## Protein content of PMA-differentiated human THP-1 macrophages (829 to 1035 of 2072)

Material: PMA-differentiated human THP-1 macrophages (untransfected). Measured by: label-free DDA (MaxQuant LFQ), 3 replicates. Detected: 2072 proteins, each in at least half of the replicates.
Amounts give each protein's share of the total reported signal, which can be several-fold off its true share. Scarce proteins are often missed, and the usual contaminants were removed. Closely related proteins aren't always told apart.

{"rank": 829, "gene": "CTSS", "protein_name": "Cathepsin S", "amount (ppm)": 160, "seen_in": "3/3"}
{"rank": 830, "gene": "TOM1", "protein_name": "Target of Myb1 membrane trafficking protein", "amount (ppm)": 160, "seen_in": "3/3"}
{"rank": 831, "gene": "STIM1", "protein_name": "Stromal interaction molecule 1", "amount (ppm)": 160, "seen_in": "3/3"}
{"rank": 832, "gene": "NOMO1/NOMO3/NOMO2", "protein_name": "BOS complex subunit NOMO1", "amount (ppm)": 160, "seen_in": "3/3"}
{"rank": 833, "gene": "UBE2K", "protein_name": "Ubiquitin-conjugating enzyme E2 K", "amount (ppm)": 160, "seen_in": "3/3"}
{"rank": 834, "gene": "CYB5R3", "protein_name": "NADH-cytochrome b5 reductase 3", "amount (ppm)": 160, "seen_in": "3/3"}
{"rank": 835, "gene": "LYPLA1", "protein_name": "Acyl-protein thioesterase 1", "amount (ppm)": 160, "seen_in": "3/3"}
{"rank": 836, "gene": "SH3KBP1", "protein_name": "SH3 domain-containing kinase-binding protein 1", "amount (ppm)": 160, "seen_in": "3/3"}
{"rank": 837, "gene": "SON", "protein_name": "Protein SON", "amount (ppm)": 160, "seen_in": "3/3"}
{"rank": 838, "gene": "ACO1", "protein_name": "Cytoplasmic aconitate hydratase", "amount (ppm)": 160, "seen_in": "3/3"}
{"rank": 839, "gene": "PEX11B", "protein_name": "Peroxisomal membrane protein 11B", "amount (ppm)": 160, "seen_in": "3/3"}
{"rank": 840, "gene": "AFG3L2", "protein_name": "Mitochondrial inner membrane m-AAA protease component AFG3L2", "amount (ppm)": 160, "seen_in": "3/3"}
{"rank": 841, "gene": "CALR", "protein_name": "Calreticulin", "amount (ppm)": 160, "seen_in": "3/3"}
{"rank": 842, "gene": "RPL24", "protein_name": "Large ribosomal subunit protein eL24", "amount (ppm)": 160, "seen_in": "3/3"}
{"rank": 843, "gene": "TXNDC12", "protein_name": "Thioredoxin domain-containing protein 12", "amount (ppm)": 160, "seen_in": "3/3"}
{"rank": 844, "gene": "MLEC", "protein_name": "Malectin", "amount (ppm)": 160, "seen_in": "3/3"}
{"rank": 845, "gene": "TALDO1", "protein_name": "Transaldolase", "amount (ppm)": 150, "seen_in": "3/3"}
{"rank": 846, "gene": "CD276", "protein_name": "CD276 antigen", "amount (ppm)": 150, "seen_in": "3/3"}
{"rank": 847, "gene": "TOMM22", "protein_name": "Mitochondrial import receptor subunit TOM22 homolog", "amount (ppm)": 150, "seen_in": "3/3"}
{"rank": 848, "gene": "RALY", "protein_name": "RNA-binding protein Raly", "amount (ppm)": 150, "seen_in": "3/3"}
{"rank": 849, "gene": "CEP170", "protein_name": "Centrosomal protein of 170 kDa", "amount (ppm)": 150, "seen_in": "3/3"}
{"rank": 850, "gene": "FNDC3A", "protein_name": "Fibronectin type-III domain-containing protein 3A", "amount (ppm)": 150, "seen_in": "3/3"}
{"rank": 851, "gene": "ACBD3", "protein_name": "Golgi resident protein GCP60", "amount (ppm)": 150, "seen_in": "3/3"}
{"rank": 852, "gene": "EIF3I", "protein_name": "Eukaryotic translation initiation factor 3 subunit I", "amount (ppm)": 150, "seen_in": "3/3"}
{"rank": 853, "gene": "PDXK", "protein_name": "Pyridoxal kinase", "amount (ppm)": 150, "seen_in": "3/3"}
{"rank": 854, "gene": "PREP", "protein_name": "Prolyl endopeptidase", "amount (ppm)": 150, "seen_in": "3/3"}
{"rank": 855, "gene": "NDUFS3", "protein_name": "NADH dehydrogenase [ubiquinone] iron-sulfur protein 3, mitochondrial", "amount (ppm)": 150, "seen_in": "3/3"}
{"rank": 856, "gene": "GSTP1", "protein_name": "Glutathione S-transferase P", "amount (ppm)": 150, "seen_in": "3/3"}
{"rank": 857, "gene": "ATP2B1", "protein_name": "Plasma membrane calcium-transporting ATPase 1", "amount (ppm)": 150, "seen_in": "3/3"}
{"rank": 858, "gene": "RPS6", "protein_name": "Small ribosomal subunit protein eS6", "amount (ppm)": 150, "seen_in": "3/3"}
{"rank": 859, "gene": "PDHB", "protein_name": "Pyruvate dehydrogenase E1 component subunit beta, mitochondrial", "amount (ppm)": 150, "seen_in": "3/3"}
{"rank": 860, "gene": "ITGAM", "protein_name": "Integrin alpha-M", "amount (ppm)": 150, "seen_in": "3/3"}
{"rank": 861, "gene": "SMC3", "protein_name": "Structural maintenance of chromosomes protein 3", "amount (ppm)": 150, "seen_in": "3/3"}
{"rank": 862, "gene": "RBM15", "protein_name": "RNA-binding protein 15", "amount (ppm)": 150, "seen_in": "3/3"}
{"rank": 863, "gene": "PRPS1/PRPS1L1/PRPS2", "protein_name": "Ribose-phosphate pyrophosphokinase 1", "amount (ppm)": 150, "seen_in": "3/3"}
{"rank": 864, "gene": "HCFC1", "protein_name": "Host cell factor 1", "amount (ppm)": 150, "seen_in": "3/3"}
{"rank": 865, "gene": "CHI3L1", "protein_name": "Chitinase-3-like protein 1", "amount (ppm)": 150, "seen_in": "3/3"}
{"rank": 866, "gene": "MRPL38", "protein_name": "Large ribosomal subunit protein mL38", "amount (ppm)": 150, "seen_in": "3/3"}
{"rank": 867, "gene": "VAV3", "protein_name": "Guanine nucleotide exchange factor VAV3", "amount (ppm)": 150, "seen_in": "3/3"}
{"rank": 868, "gene": "STAT6", "protein_name": "Signal transducer and activator of transcription 6", "amount (ppm)": 150, "seen_in": "3/3"}
{"rank": 869, "gene": "HINT1", "protein_name": "Adenosine 5'-monophosphoramidase HINT1", "amount (ppm)": 150, "seen_in": "3/3"}
{"rank": 870, "gene": "UNC45A", "protein_name": "Protein unc-45 homolog A", "amount (ppm)": 150, "seen_in": "3/3"}
{"rank": 871, "gene": "PBXIP1", "protein_name": "Pre-B-cell leukemia transcription factor-interacting protein 1", "amount (ppm)": 150, "seen_in": "3/3"}
{"rank": 872, "gene": "THOP1", "protein_name": "Thimet oligopeptidase", "amount (ppm)": 150, "seen_in": "3/3"}
{"rank": 873, "gene": "POLR2H", "protein_name": "DNA-directed RNA polymerases I, II, and III subunit RPABC3", "amount (ppm)": 150, "seen_in": "3/3"}
{"rank": 874, "gene": "CNBP", "protein_name": "CCHC-type zinc finger nucleic acid binding protein", "amount (ppm)": 150, "seen_in": "3/3"}
{"rank": 875, "gene": "NIT1", "protein_name": "Deaminated glutathione amidase", "amount (ppm)": 140, "seen_in": "3/3"}
{"rank": 876, "gene": "NADK2", "protein_name": "NAD kinase 2, mitochondrial", "amount (ppm)": 140, "seen_in": "3/3"}
{"rank": 877, "gene": "RBM4/RBM4B", "protein_name": "RNA-binding protein 4", "amount (ppm)": 140, "seen_in": "3/3"}
{"rank": 878, "gene": "PUF60", "protein_name": "Poly(U)-binding-splicing factor PUF60", "amount (ppm)": 140, "seen_in": "3/3"}
{"rank": 879, "gene": "PREB", "protein_name": "Guanine nucleotide-exchange factor SEC12", "amount (ppm)": 140, "seen_in": "3/3"}
{"rank": 880, "gene": "DEK", "protein_name": "Protein DEK", "amount (ppm)": 140, "seen_in": "3/3"}
{"rank": 881, "gene": "NDUFA13", "protein_name": "NADH dehydrogenase [ubiquinone] 1 alpha subcomplex subunit 13", "amount (ppm)": 140, "seen_in": "3/3"}
{"rank": 882, "gene": "HELZ2", "protein_name": "3'-5' exoribonuclease HELZ2", "amount (ppm)": 140, "seen_in": "3/3"}
{"rank": 883, "gene": "CALU", "protein_name": "Calumenin", "amount (ppm)": 140, "seen_in": "3/3"}
{"rank": 884, "gene": "FXR2", "protein_name": "RNA-binding protein FXR2", "amount (ppm)": 140, "seen_in": "3/3"}
{"rank": 885, "gene": "ACSL1", "protein_name": "Long-chain-fatty-acid--CoA ligase 1", "amount (ppm)": 140, "seen_in": "3/3"}
{"rank": 886, "gene": "MYG1", "protein_name": "MYG1 exonuclease", "amount (ppm)": 140, "seen_in": "3/3"}
{"rank": 887, "gene": "PTPN12", "protein_name": "Tyrosine-protein phosphatase non-receptor type 12", "amount (ppm)": 140, "seen_in": "3/3"}
{"rank": 888, "gene": "IPO5", "protein_name": "Importin-5", "amount (ppm)": 140, "seen_in": "3/3"}
{"rank": 889, "gene": "TXNDC5", "protein_name": "Thioredoxin domain-containing protein 5", "amount (ppm)": 140, "seen_in": "3/3"}
{"rank": 890, "gene": "LETM1", "protein_name": "Mitochondrial proton/calcium exchanger protein", "amount (ppm)": 140, "seen_in": "3/3"}
{"rank": 891, "gene": "GIT2", "protein_name": "ARF GTPase-activating protein GIT2", "amount (ppm)": 140, "seen_in": "3/3"}
{"rank": 892, "gene": "CARS1", "protein_name": "Cysteine--tRNA ligase, cytoplasmic", "amount (ppm)": 140, "seen_in": "3/3"}
{"rank": 893, "gene": "SERPINB1", "protein_name": "Leukocyte elastase inhibitor", "amount (ppm)": 140, "seen_in": "3/3"}
{"rank": 894, "gene": "LARP1", "protein_name": "La-related protein 1", "amount (ppm)": 140, "seen_in": "3/3"}
{"rank": 895, "gene": "TSN", "protein_name": "Translin", "amount (ppm)": 140, "seen_in": "3/3"}
{"rank": 896, "gene": "PRKAR1A", "protein_name": "cAMP-dependent protein kinase type I-alpha regulatory subunit", "amount (ppm)": 140, "seen_in": "3/3"}
{"rank": 897, "gene": "SORD", "protein_name": "Sorbitol dehydrogenase", "amount (ppm)": 140, "seen_in": "3/3"}
{"rank": 898, "gene": "SRPRB", "protein_name": "Signal recognition particle receptor subunit beta", "amount (ppm)": 140, "seen_in": "3/3"}
{"rank": 899, "gene": "PLCG2", "protein_name": "1-phosphatidylinositol 4,5-bisphosphate phosphodiesterase gamma-2", "amount (ppm)": 140, "seen_in": "3/3"}
{"rank": 900, "gene": "GBF1", "protein_name": "Golgi-specific brefeldin A-resistance guanine nucleotide exchange factor 1", "amount (ppm)": 140, "seen_in": "3/3"}
{"rank": 901, "gene": "LAMP1", "protein_name": "Lysosome-associated membrane glycoprotein 1", "amount (ppm)": 140, "seen_in": "3/3"}
{"rank": 902, "gene": "RBBP4", "protein_name": "Histone-binding protein RBBP4", "amount (ppm)": 140, "seen_in": "3/3"}
{"rank": 903, "gene": "LSM4", "protein_name": "U6 snRNA-associated Sm-like protein LSm4", "amount (ppm)": 140, "seen_in": "3/3"}
{"rank": 904, "gene": "CSTF1", "protein_name": "Cleavage stimulation factor subunit 1", "amount (ppm)": 140, "seen_in": "3/3"}
{"rank": 905, "gene": "SRI", "protein_name": "Sorcin", "amount (ppm)": 140, "seen_in": "3/3"}
{"rank": 906, "gene": "TBCD", "protein_name": "Tubulin-specific chaperone D", "amount (ppm)": 140, "seen_in": "3/3"}
{"rank": 907, "gene": "OGFR", "protein_name": "Opioid growth factor receptor", "amount (ppm)": 140, "seen_in": "3/3"}
{"rank": 908, "gene": "GOLIM4", "protein_name": "Golgi integral membrane protein 4", "amount (ppm)": 140, "seen_in": "3/3"}
{"rank": 909, "gene": "GTF2I", "protein_name": "General transcription factor II-I", "amount (ppm)": 140, "seen_in": "3/3"}
{"rank": 910, "gene": "STXBP2", "protein_name": "Syntaxin-binding protein 2", "amount (ppm)": 140, "seen_in": "3/3"}
{"rank": 911, "gene": "LSM8", "protein_name": "U6 snRNA-associated Sm-like protein LSm8", "amount (ppm)": 140, "seen_in": "3/3"}
{"rank": 912, "gene": "SEC13", "protein_name": "Protein SEC13 homolog", "amount (ppm)": 140, "seen_in": "3/3"}
{"rank": 913, "gene": "SLIRP", "protein_name": "SRA stem-loop-interacting RNA-binding protein, mitochondrial", "amount (ppm)": 140, "seen_in": "3/3"}
{"rank": 914, "gene": "HK1", "protein_name": "Hexokinase-1", "amount (ppm)": 140, "seen_in": "3/3"}
{"rank": 915, "gene": "MAP4K4", "protein_name": "Mitogen-activated protein kinase kinase kinase kinase 4", "amount (ppm)": 130, "seen_in": "3/3"}
{"rank": 916, "gene": "RPL28", "protein_name": "Large ribosomal subunit protein eL28", "amount (ppm)": 130, "seen_in": "2/3"}
{"rank": 917, "gene": "CLPP", "protein_name": "ATP-dependent Clp protease proteolytic subunit, mitochondrial", "amount (ppm)": 130, "seen_in": "3/3"}
{"rank": 918, "gene": "CBFB", "protein_name": "Core-binding factor subunit beta", "amount (ppm)": 130, "seen_in": "3/3"}
{"rank": 919, "gene": "IDH3B", "protein_name": "Isocitrate dehydrogenase [NAD] subunit beta, mitochondrial", "amount (ppm)": 130, "seen_in": "3/3"}
{"rank": 920, "gene": "OSTF1", "protein_name": "Osteoclast-stimulating factor 1", "amount (ppm)": 130, "seen_in": "3/3"}
{"rank": 921, "gene": "ABHD12", "protein_name": "Lysophosphatidylserine lipase ABHD12", "amount (ppm)": 130, "seen_in": "3/3"}
{"rank": 922, "gene": "AMPD3", "protein_name": "AMP deaminase 3", "amount (ppm)": 130, "seen_in": "2/3"}
{"rank": 923, "gene": "FTH1", "protein_name": "Ferritin heavy chain", "amount (ppm)": 130, "seen_in": "2/3"}
{"rank": 924, "gene": "PLXNB2", "protein_name": "Plexin-B2", "amount (ppm)": 130, "seen_in": "3/3"}
{"rank": 925, "gene": "PNPO", "protein_name": "Pyridoxine-5'-phosphate oxidase", "amount (ppm)": 130, "seen_in": "3/3"}
{"rank": 926, "gene": "SNRPG/SNRPGP15", "protein_name": "Small nuclear ribonucleoprotein G", "amount (ppm)": 130, "seen_in": "3/3"}
{"rank": 927, "gene": "CDKN2C", "protein_name": "Cyclin-dependent kinase 4 inhibitor C", "amount (ppm)": 130, "seen_in": "3/3"}
{"rank": 928, "gene": "RPRD1B", "protein_name": "Regulation of nuclear pre-mRNA domain-containing protein 1B", "amount (ppm)": 130, "seen_in": "3/3"}
{"rank": 929, "gene": "FLAD1", "protein_name": "FAD synthase", "amount (ppm)": 130, "seen_in": "3/3"}
{"rank": 930, "gene": "QKI", "protein_name": "KH domain-containing RNA-binding protein QKI", "amount (ppm)": 130, "seen_in": "3/3"}
{"rank": 931, "gene": "TPT1", "protein_name": "Translationally-controlled tumor protein", "amount (ppm)": 130, "seen_in": "3/3"}
{"rank": 932, "gene": "PTPRE", "protein_name": "Receptor-type tyrosine-protein phosphatase epsilon", "amount (ppm)": 130, "seen_in": "3/3"}
{"rank": 933, "gene": "MMS19", "protein_name": "MMS19 nucleotide excision repair protein homolog", "amount (ppm)": 130, "seen_in": "3/3"}
{"rank": 934, "gene": "PARK7", "protein_name": "Parkinson disease protein 7", "amount (ppm)": 130, "seen_in": "3/3"}
{"rank": 935, "gene": "PPIH", "protein_name": "Peptidyl-prolyl cis-trans isomerase H", "amount (ppm)": 130, "seen_in": "3/3"}
{"rank": 936, "gene": "SF3A3", "protein_name": "Splicing factor 3A subunit 3", "amount (ppm)": 130, "seen_in": "3/3"}
{"rank": 937, "gene": "LSM1", "protein_name": "U6 snRNA-associated Sm-like protein LSm1", "amount (ppm)": 130, "seen_in": "3/3"}
{"rank": 938, "gene": "ABCE1", "protein_name": "ATP-binding cassette sub-family E member 1", "amount (ppm)": 130, "seen_in": "3/3"}
{"rank": 939, "gene": "PARP10", "protein_name": "Protein mono-ADP-ribosyltransferase PARP10", "amount (ppm)": 130, "seen_in": "3/3"}
{"rank": 940, "gene": "RTCA", "protein_name": "RNA 3'-terminal phosphate cyclase", "amount (ppm)": 130, "seen_in": "3/3"}
{"rank": 941, "gene": "PRDX2", "protein_name": "Peroxiredoxin-2", "amount (ppm)": 130, "seen_in": "3/3"}
{"rank": 942, "gene": "PCBP2", "protein_name": "Poly(rC)-binding protein 2", "amount (ppm)": 130, "seen_in": "3/3"}
{"rank": 943, "gene": "UROD", "protein_name": "Uroporphyrinogen decarboxylase", "amount (ppm)": 130, "seen_in": "3/3"}
{"rank": 944, "gene": "VAV1", "protein_name": "Proto-oncogene vav", "amount (ppm)": 130, "seen_in": "3/3"}
{"rank": 945, "gene": "PNPT1", "protein_name": "Polyribonucleotide nucleotidyltransferase 1, mitochondrial", "amount (ppm)": 130, "seen_in": "3/3"}
{"rank": 946, "gene": "CSNK2A2", "protein_name": "Casein kinase II subunit alpha'", "amount (ppm)": 130, "seen_in": "3/3"}
{"rank": 947, "gene": "CBS", "protein_name": "Cystathionine beta-synthase", "amount (ppm)": 130, "seen_in": "3/3"}
{"rank": 948, "gene": "MIF", "protein_name": "Macrophage migration inhibitory factor", "amount (ppm)": 130, "seen_in": "3/3"}
{"rank": 949, "gene": "APMAP", "protein_name": "Adipocyte plasma membrane-associated protein", "amount (ppm)": 130, "seen_in": "3/3"}
{"rank": 950, "gene": "USP5", "protein_name": "Ubiquitin carboxyl-terminal hydrolase 5", "amount (ppm)": 130, "seen_in": "3/3"}
{"rank": 951, "gene": "NDUFA9", "protein_name": "NADH dehydrogenase [ubiquinone] 1 alpha subcomplex subunit 9, mitochondrial", "amount (ppm)": 130, "seen_in": "3/3"}
{"rank": 952, "gene": "NDUFS2", "protein_name": "NADH dehydrogenase [ubiquinone] iron-sulfur protein 2, mitochondrial", "amount (ppm)": 130, "seen_in": "3/3"}
{"rank": 953, "gene": "HDGF", "protein_name": "Hepatoma-derived growth factor", "amount (ppm)": 130, "seen_in": "3/3"}
{"rank": 954, "gene": "COASY", "protein_name": "Bifunctional coenzyme A synthase", "amount (ppm)": 130, "seen_in": "3/3"}
{"rank": 955, "gene": "SCO2", "protein_name": "Protein SCO2 homolog, mitochondrial", "amount (ppm)": 130, "seen_in": "3/3"}
{"rank": 956, "gene": "DNAJB11", "protein_name": "DnaJ homolog subfamily B member 11", "amount (ppm)": 130, "seen_in": "3/3"}
{"rank": 957, "gene": "PMVK", "protein_name": "Phosphomevalonate kinase", "amount (ppm)": 130, "seen_in": "3/3"}
{"rank": 958, "gene": "FN3KRP", "protein_name": "Ketosamine-3-kinase", "amount (ppm)": 130, "seen_in": "3/3"}
{"rank": 959, "gene": "KPNA3", "protein_name": "Importin subunit alpha-4", "amount (ppm)": 130, "seen_in": "3/3"}
{"rank": 960, "gene": "RBM25", "protein_name": "RNA-binding protein 25", "amount (ppm)": 130, "seen_in": "3/3"}
{"rank": 961, "gene": "COPS3", "protein_name": "COP9 signalosome complex subunit 3", "amount (ppm)": 130, "seen_in": "3/3"}
{"rank": 962, "gene": "VAMP8", "protein_name": "Vesicle-associated membrane protein 8", "amount (ppm)": 120, "seen_in": "2/3"}
{"rank": 963, "gene": "SPN", "protein_name": "Leukosialin", "amount (ppm)": 120, "seen_in": "3/3"}
{"rank": 964, "gene": "SPTAN1", "protein_name": "Spectrin alpha chain, non-erythrocytic 1", "amount (ppm)": 120, "seen_in": "3/3"}
{"rank": 965, "gene": "NRDC", "protein_name": "Nardilysin", "amount (ppm)": 120, "seen_in": "3/3"}
{"rank": 966, "gene": "SDCBP", "protein_name": "Syntenin-1", "amount (ppm)": 120, "seen_in": "3/3"}
{"rank": 967, "gene": "PKN1", "protein_name": "Serine/threonine-protein kinase N1", "amount (ppm)": 120, "seen_in": "3/3"}
{"rank": 968, "gene": "NDUFB4", "protein_name": "NADH dehydrogenase [ubiquinone] 1 beta subcomplex subunit 4", "amount (ppm)": 120, "seen_in": "3/3"}
{"rank": 969, "gene": "HNRNPR", "protein_name": "Heterogeneous nuclear ribonucleoprotein R", "amount (ppm)": 120, "seen_in": "3/3"}
{"rank": 970, "gene": "ADSL", "protein_name": "Adenylosuccinate lyase", "amount (ppm)": 120, "seen_in": "3/3"}
{"rank": 971, "gene": "SRSF9", "protein_name": "Serine/arginine-rich splicing factor 9", "amount (ppm)": 120, "seen_in": "3/3"}
{"rank": 972, "gene": "SPAG9", "protein_name": "C-Jun-amino-terminal kinase-interacting protein 4", "amount (ppm)": 120, "seen_in": "3/3"}
{"rank": 973, "gene": "HMOX1", "protein_name": "Heme oxygenase 1", "amount (ppm)": 120, "seen_in": "3/3"}
{"rank": 974, "gene": "ERMP1", "protein_name": "Endoplasmic reticulum metallopeptidase 1", "amount (ppm)": 120, "seen_in": "3/3"}
{"rank": 975, "gene": "WDR26", "protein_name": "WD repeat-containing protein 26", "amount (ppm)": 120, "seen_in": "3/3"}
{"rank": 976, "gene": "SBDS", "protein_name": "Ribosome maturation protein SBDS", "amount (ppm)": 120, "seen_in": "3/3"}
{"rank": 977, "gene": "BAX", "protein_name": "Apoptosis regulator BAX", "amount (ppm)": 120, "seen_in": "3/3"}
{"rank": 978, "gene": "SEC24C", "protein_name": "Protein transport protein Sec24C", "amount (ppm)": 120, "seen_in": "3/3"}
{"rank": 979, "gene": "PYCARD", "protein_name": "Apoptosis-associated speck-like protein containing a CARD", "amount (ppm)": 120, "seen_in": "3/3"}
{"rank": 980, "gene": "RRBP1", "protein_name": "Ribosome-binding protein 1", "amount (ppm)": 120, "seen_in": "3/3"}
{"rank": 981, "gene": "XPOT", "protein_name": "Exportin-T", "amount (ppm)": 120, "seen_in": "3/3"}
{"rank": 982, "gene": "CD109", "protein_name": "CD109 antigen", "amount (ppm)": 120, "seen_in": "3/3"}
{"rank": 983, "gene": "UGDH", "protein_name": "UDP-glucose 6-dehydrogenase", "amount (ppm)": 120, "seen_in": "3/3"}
{"rank": 984, "gene": "ARAP1", "protein_name": "Arf-GAP with Rho-GAP domain, ANK repeat and PH domain-containing protein 1", "amount (ppm)": 120, "seen_in": "3/3"}
{"rank": 985, "gene": "PLEKHO2", "protein_name": "Pleckstrin homology domain-containing family O member 2", "amount (ppm)": 120, "seen_in": "2/3"}
{"rank": 986, "gene": "GLS", "protein_name": "Glutaminase kidney isoform, mitochondrial", "amount (ppm)": 120, "seen_in": "3/3"}
{"rank": 987, "gene": "LRRC8C", "protein_name": "Volume-regulated anion channel subunit LRRC8C", "amount (ppm)": 120, "seen_in": "3/3"}
{"rank": 988, "gene": "TOLLIP", "protein_name": "Toll-interacting protein", "amount (ppm)": 120, "seen_in": "3/3"}
{"rank": 989, "gene": "ATP5PB", "protein_name": "ATP synthase peripheral stalk subunit b, mitochondrial", "amount (ppm)": 120, "seen_in": "2/3"}
{"rank": 990, "gene": "PAFAH1B1", "protein_name": "Platelet-activating factor acetylhydrolase IB subunit beta", "amount (ppm)": 120, "seen_in": "3/3"}
{"rank": 991, "gene": "LAMB4", "protein_name": "Laminin subunit beta-4", "amount (ppm)": 120, "seen_in": "3/3"}
{"rank": 992, "gene": "HAT1", "protein_name": "Histone acetyltransferase type B catalytic subunit", "amount (ppm)": 120, "seen_in": "3/3"}
{"rank": 993, "gene": "PAFAH1B3", "protein_name": "Platelet-activating factor acetylhydrolase IB subunit alpha1", "amount (ppm)": 120, "seen_in": "3/3"}
{"rank": 994, "gene": "CUL2", "protein_name": "Cullin-2", "amount (ppm)": 120, "seen_in": "3/3"}
{"rank": 995, "gene": "GATAD2B", "protein_name": "Transcriptional repressor p66-beta", "amount (ppm)": 120, "seen_in": "3/3"}
{"rank": 996, "gene": "ACOT1/ACOT2", "protein_name": "Acyl-coenzyme A thioesterase 1", "amount (ppm)": 120, "seen_in": "3/3"}
{"rank": 997, "gene": "ASPH", "protein_name": "Aspartyl/asparaginyl beta-hydroxylase", "amount (ppm)": 120, "seen_in": "3/3"}
{"rank": 998, "gene": "HNRNPL", "protein_name": "Heterogeneous nuclear ribonucleoprotein L", "amount (ppm)": 120, "seen_in": "3/3"}
{"rank": 999, "gene": "SHC1", "protein_name": "SHC-transforming protein 1", "amount (ppm)": 120, "seen_in": "3/3"}
{"rank": 1000, "gene": "ALDOC", "protein_name": "Fructose-bisphosphate aldolase C", "amount (ppm)": 120, "seen_in": "3/3"}
{"rank": 1001, "gene": "LYN", "protein_name": "Tyrosine-protein kinase Lyn", "amount (ppm)": 120, "seen_in": "3/3"}
{"rank": 1002, "gene": "LBR", "protein_name": "Delta(14)-sterol reductase LBR", "amount (ppm)": 120, "seen_in": "3/3"}
{"rank": 1003, "gene": "NIT2", "protein_name": "Omega-amidase NIT2", "amount (ppm)": 120, "seen_in": "3/3"}
{"rank": 1004, "gene": "SERPINB8", "protein_name": "Serpin B8", "amount (ppm)": 120, "seen_in": "3/3"}
{"rank": 1005, "gene": "SOD1", "protein_name": "Superoxide dismutase [Cu-Zn]", "amount (ppm)": 110, "seen_in": "3/3"}
{"rank": 1006, "gene": "ARL8B", "protein_name": "ADP-ribosylation factor-like protein 8B", "amount (ppm)": 110, "seen_in": "3/3"}
{"rank": 1007, "gene": "TIMP1", "protein_name": "Metalloproteinase inhibitor 1", "amount (ppm)": 110, "seen_in": "3/3"}
{"rank": 1008, "gene": "ERLIN2", "protein_name": "Erlin-2", "amount (ppm)": 110, "seen_in": "3/3"}
{"rank": 1009, "gene": "U2SURP", "protein_name": "U2 snRNP-associated SURP motif-containing protein", "amount (ppm)": 110, "seen_in": "3/3"}
{"rank": 1010, "gene": "TIAL1", "protein_name": "Nucleolysin TIAR", "amount (ppm)": 110, "seen_in": "3/3"}
{"rank": 1011, "gene": "NAB2", "protein_name": "NGFI-A-binding protein 2", "amount (ppm)": 110, "seen_in": "3/3"}
{"rank": 1012, "gene": "PDXP", "protein_name": "Chronophin", "amount (ppm)": 110, "seen_in": "3/3"}
{"rank": 1013, "gene": "NUP93", "protein_name": "Nuclear pore complex protein Nup93", "amount (ppm)": 110, "seen_in": "3/3"}
{"rank": 1014, "gene": "HNRNPUL2", "protein_name": "Heterogeneous nuclear ribonucleoprotein U-like protein 2", "amount (ppm)": 110, "seen_in": "3/3"}
{"rank": 1015, "gene": "BLVRB", "protein_name": "Flavin reductase (NADPH)", "amount (ppm)": 110, "seen_in": "3/3"}
{"rank": 1016, "gene": "GNL1", "protein_name": "Guanine nucleotide-binding protein-like 1", "amount (ppm)": 110, "seen_in": "3/3"}
{"rank": 1017, "gene": "ADAM10", "protein_name": "Disintegrin and metalloproteinase domain-containing protein 10", "amount (ppm)": 110, "seen_in": "3/3"}
{"rank": 1018, "gene": "CTNND1", "protein_name": "Catenin delta-1", "amount (ppm)": 110, "seen_in": "3/3"}
{"rank": 1019, "gene": "FBLL1", "protein_name": "RNA 2'-O-methyltransferase FBLL1", "amount (ppm)": 110, "seen_in": "3/3"}
{"rank": 1020, "gene": "ELMO2", "protein_name": "Engulfment and cell motility protein 2", "amount (ppm)": 110, "seen_in": "3/3"}
{"rank": 1021, "gene": "AGO2", "protein_name": "Protein argonaute-2", "amount (ppm)": 110, "seen_in": "3/3"}
{"rank": 1022, "gene": "EIF5B", "protein_name": "Eukaryotic translation initiation factor 5B", "amount (ppm)": 110, "seen_in": "3/3"}
{"rank": 1023, "gene": "MEMO1", "protein_name": "Protein MEMO1", "amount (ppm)": 110, "seen_in": "3/3"}
{"rank": 1024, "gene": "SSRP1", "protein_name": "FACT complex subunit SSRP1", "amount (ppm)": 110, "seen_in": "2/3"}
{"rank": 1025, "gene": "PLPBP", "protein_name": "Pyridoxal phosphate homeostasis protein", "amount (ppm)": 110, "seen_in": "3/3"}
{"rank": 1026, "gene": "RCC1", "protein_name": "Regulator of chromosome condensation", "amount (ppm)": 110, "seen_in": "3/3"}
{"rank": 1027, "gene": "CCDC47", "protein_name": "PAT complex subunit CCDC47", "amount (ppm)": 110, "seen_in": "3/3"}
{"rank": 1028, "gene": "HK2", "protein_name": "Hexokinase-2", "amount (ppm)": 110, "seen_in": "3/3"}
{"rank": 1029, "gene": "USP7", "protein_name": "Ubiquitin carboxyl-terminal hydrolase 7", "amount (ppm)": 110, "seen_in": "3/3"}
{"rank": 1030, "gene": "RAP1A", "protein_name": "Ras-related protein Rap-1A", "amount (ppm)": 110, "seen_in": "3/3"}
{"rank": 1031, "gene": "EVL", "protein_name": "Ena/VASP-like protein", "amount (ppm)": 110, "seen_in": "3/3"}
{"rank": 1032, "gene": "OSGEP", "protein_name": "tRNA N6-adenosine threonylcarbamoyltransferase", "amount (ppm)": 110, "seen_in": "3/3"}
{"rank": 1033, "gene": "AHCYL1", "protein_name": "S-adenosylhomocysteine hydrolase-like protein 1", "amount (ppm)": 110, "seen_in": "3/3"}
{"rank": 1034, "gene": "SUGT1", "protein_name": "Protein SGT1 homolog", "amount (ppm)": 110, "seen_in": "2/3"}
{"rank": 1035, "gene": "INPPL1", "protein_name": "Phosphatidylinositol 3,4,5-trisphosphate 5-phosphatase 2", "amount (ppm)": 110, "seen_in": "3/3"}